## Bacillus subtilis mleA NAD-dependent malic enzyme 1

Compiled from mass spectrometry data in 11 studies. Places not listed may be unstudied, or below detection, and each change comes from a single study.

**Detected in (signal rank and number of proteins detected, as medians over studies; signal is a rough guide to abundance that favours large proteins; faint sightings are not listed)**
cultured cells; rank 350 of 1700 (8 studies, middle half 290 to 450)
pellicle biofilm; rank 780 of 2500 (1 study)
spores; rank 670 of 1800 (1 study)
spores and germinating cells; rank 800 of 1500 (1 study)

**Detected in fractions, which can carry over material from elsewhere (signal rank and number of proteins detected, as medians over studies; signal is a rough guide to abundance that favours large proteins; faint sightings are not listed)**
cultured cells, soluble fraction; rank 140 of 1700 (1 study)

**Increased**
60 min at 54 °C vs before heat shock, ymcA deletion [Bacillus subtilis cultures grown in LB medium at 37 °C]: 2.4x (n=3)
20 h vs 8 h of biofilm growth [pellicle biofilm of Bacillus subtilis NCIB 3610]: 1.6x (n=3)
32 h vs 8 h of biofilm growth [pellicle biofilm of Bacillus subtilis NCIB 3610]: 1.7x (n=3)

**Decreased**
3% ethanol (60 min) vs untreated [Bacillus subtilis PY79 wild-type cells]: 1.6x (n=3)
3% ethanol (60 min) vs untreated, in stressosome deletion strain [Bacillus subtilis PY79 cells with clean deletion of rsbRA-rsbS and all other stressosome components]: 1.7x (n=3)
3% ethanol (60 min) vs untreated, in rsbRA/rsbS stop-codon strain [Bacillus subtilis PY79 cells with stop codons in rsbRA and rsbS and deletion of other stressosome components]: 1.7x (n=3)
transition phase vs late exponential phase, wild type [Bacillus subtilis 168 cells grown in LB]: 1.6x (n=4)